TG 40:3

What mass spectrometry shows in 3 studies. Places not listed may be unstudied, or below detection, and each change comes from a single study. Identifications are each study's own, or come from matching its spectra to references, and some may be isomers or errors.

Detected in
- liver (Mus musculus)  1 study
- inguinal adipose tissue (Mus musculus)  1 study
- perigonadal adipose tissue (Mus musculus)  1 study

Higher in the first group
- plasma of female mice with experimental autoimmune encephalomyelitis; lauric acid-rich diet vs normal chow, both with vehicle: 30-fold (n=9)